== Bacillus subtilis ilvD, Dihydroxy-acid dehydratase ==

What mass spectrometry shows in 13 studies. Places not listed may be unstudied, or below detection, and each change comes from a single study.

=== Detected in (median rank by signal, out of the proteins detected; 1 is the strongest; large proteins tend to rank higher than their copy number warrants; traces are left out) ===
- pellicle biofilm	no. 37 of 2500 (1 study)
- cultured cells	no. 310 of 1700 (7 studies, 64 to 890)
- spores and germinating cells	no. 450 of 1500 (1 study)
- spores	no. 550 of 1500 (2 studies, 310 to 790)

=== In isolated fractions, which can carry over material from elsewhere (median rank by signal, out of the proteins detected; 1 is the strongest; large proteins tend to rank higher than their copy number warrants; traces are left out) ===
- cultured cells, cytosol	no. 190 of 1100 (1 study)
- cultured cells, soluble fraction	no. 470 of 1700 (1 study)

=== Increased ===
- 3% ethanol (60 min) vs untreated — Bacillus subtilis PY79 wild-type cells — 3x (n=3)
- 3% ethanol (60 min) vs untreated, in stressosome deletion strain — Bacillus subtilis PY79 cells with clean deletion of rsbRA-rsbS and all other stressosome components — 3x (n=3)
- 3% ethanol (60 min) vs untreated, in rsbRA/rsbS stop-codon strain — Bacillus subtilis PY79 cells with stop codons in rsbRA and rsbS and deletion of other stressosome components — 2.9x (n=3)
- transition phase vs late exponential phase, wild type — Bacillus subtilis 168 cells grown in LB — 1.6x (n=4)

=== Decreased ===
- 30 min at 54 °C vs before heat shock, wild type — Bacillus subtilis cultures grown in LB medium at 37 °C — 2.1x (n=3)
- 60 min at 54 °C vs before heat shock, wild type — Bacillus subtilis cultures grown in LB medium at 37 °C — 2x (n=3)
- 32 h vs 8 h of biofilm growth — pellicle biofilm of Bacillus subtilis NCIB 3610 — 1.7x (n=3)